## L-dopachrome tautomerase (DCT), Homo sapiens [P40126]

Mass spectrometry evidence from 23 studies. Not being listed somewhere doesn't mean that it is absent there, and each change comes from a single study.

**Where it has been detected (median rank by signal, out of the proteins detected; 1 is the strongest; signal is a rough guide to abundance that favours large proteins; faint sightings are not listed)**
iPSC-derived retinal pigment epithelium: rank 150 of 7600 (1 study)
retinal pigment epithelium: rank 200 of 7100 (1 study)
iris: rank 480 of 2800 (1 study)
lens capsule: rank 350 of 700 (2 studies, 240 to 460)
MelJuSo cells: rank 1100 of 6700 (1 study)
SK-MEL-28 cells: rank 1200 of 7000 (2 studies, 980 to 1400)
K029A cells: rank 1500 of 6600 (1 study)
SK-MEL-239 cells: rank 1800 of 4700 (1 study)
OMM2.5 cells: rank 1900 of 3400 (1 study)
teratoma: rank 2000 of 3400 (1 study)
OMM2.3 cells: rank 2000 of 3300 (1 study)
D283 Med cells: rank 3500 of 9600 (1 study)
melanoma: rank 3400 of 7300 (3 studies, 500 to 3800)
cerebral organoids: rank 3600 of 7800 (1 study)
SK-MEL-2 cells: rank 3400 of 6600 (1 study)
skin: rank 3100 of 5200 (1 study)
1321N1 cells: rank 6800 of 11000 (1 study)
LS180 cells: rank 7000 of 11000 (1 study)
Huh7 cells: rank 7500 of 11000 (1 study)

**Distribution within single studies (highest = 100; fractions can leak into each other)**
skin cancer cell lines 100, upper aerodigestive tract cancer cell lines 16, thyroid cancer cells 13, endometrium cancer cell lines 13, down to pleura cancer cell lines 6
SK-MEL-3 cells 100, G-361 cells 10, SH-4 cells 1
SK-MEL-2 cells 100

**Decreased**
human K029A melanoma cells; chronic BRAF-inhibitor resistant vs parental, both DMSO-treated: 28× (n=3)
human OMM2.5 uveal melanoma cells expressing Cas9 with a doxycycline-inducible CDS2 sgRNA; doxycycline-induced CDS2 knockout vs DMSO vehicle: 1.6× (n=3)
human induced pluripotent stem cell-derived retinal pigment epithelium monolayers; 48 h after enzymatic dissociation vs undissociated monolayer: 1.9× (n=3)